Drosophila melanogaster Rip11 (Rab11 interacting protein, isoform A)

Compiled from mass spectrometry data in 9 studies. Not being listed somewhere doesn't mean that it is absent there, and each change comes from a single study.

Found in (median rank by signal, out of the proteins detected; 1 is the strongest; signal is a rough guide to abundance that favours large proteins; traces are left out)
- S2R+ cells — no. 1300 of 4200 (1 study)
- testis — no. 2000 of 5700 (1 study)
- prepupa — no. 2500 of 6900 (1 study)
- larva — no. 3200 of 5000 (1 study)

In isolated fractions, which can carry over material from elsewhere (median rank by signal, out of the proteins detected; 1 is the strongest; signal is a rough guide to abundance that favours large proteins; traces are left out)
- L2-4 cells, final pellet — no. 440 of 3300 (1 study)

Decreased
- P. entomophila infection (16 h) vs uninfected — dissected guts of adult male Drosophila melanogaster — 1.6x (n=5)
- P. entomophila infection (16 h) vs uninfected — dissected guts of adult female Drosophila melanogaster — 1.7x (n=5)
- salm knockdown vs wild type — indirect flight muscles of adult Drosophila melanogaster — 2.2x (n=2)

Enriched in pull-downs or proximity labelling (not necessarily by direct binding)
- active TurboID-Rab2 Q65L vs inactive TurboID-Rab2 S20N — streptavidin pull-downs of biotinylated proteins from flies with pan-neuronal expression of TurboID-Rab2 — 2.4x (n=4)
- formaldehyde crosslinked vs non-crosslinked — oligo-dT polyA+ RNA pull-downs from Drosophila S2 cells — 5.8x (n=3)
- detour:GFP pull-down vs GFP alone — anti-GFP pull-downs from Drosophila S2 cells vs anti-GFP pull-downs from Drosophila S2 cells expressing GFP — quantified only in detour:GFP (n=3)

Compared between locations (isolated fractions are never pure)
- jump muscle vs flight muscle — Drosophila melanogaster — 3.3x lower (n=2)